**Pseudomonas putida PP_3706 – ATP-grasp fold RimK-type domain-containing protein**

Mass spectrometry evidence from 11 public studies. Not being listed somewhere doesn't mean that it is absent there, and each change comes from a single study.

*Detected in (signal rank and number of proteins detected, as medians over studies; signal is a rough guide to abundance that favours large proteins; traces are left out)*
- cultured cells | #1000 of 2000 (11 studies, middle half 740 to 1300)

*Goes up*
- CRISPRi of PP_0812, PP_4189 vs control strain, in Pseudomonas putida KT2440 isoprenol-producing CRISPRi strains: 4.2-fold (n=3)
- CRISPRi PP_0368+PP_0751+PP_0812+PP_0815 vs control strain, in Pseudomonas putida KT2440 CRISPRi strains engineered for isoprenol production: 1.5-fold (n=3)
- CRISPRi PP_0368+PP_0812+PP_0815+PP_2136 vs control strain, in Pseudomonas putida KT2440 CRISPRi strains engineered for isoprenol production: 1.7-fold (n=3)

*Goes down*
- isoprenol vs no isoprenol, in Pseudomonas putida KT2440 strain HGL0500 cultured in M9 glucose medium: 4.5-fold (n=3)
- evolved strain LSM1 vs parental strain JE3692, both in glucose minimal medium, in cells of engineered Pseudomonas putida KT2440 strains: 3.4-fold (n=4)
- evolved strain LSM1 vs parental strain JE3692, both in high sugar mixture medium, in cells of engineered Pseudomonas putida KT2440 strains: 6.8-fold (n=4)
- 1 g/L isoprenol vs glucose, in Pseudomonas putida KT2440 wild-type cells carrying plasmid pTE518: 3.5-fold (n=2)
- 24 h vs 8 h in deepwell plates, in Pseudomonas putida KT2440 engineered strain 2595: 1.7-fold (n=3)
- 48 h vs 8 h in tubes, in Pseudomonas putida KT2440 engineered strain 2595: 6.3-fold (n=3)
- CRISPRi PP_0751+PP_4191 vs control strain, in Pseudomonas putida KT2440 CRISPRi strains engineered for isoprenol production: 3.7-fold (n=3)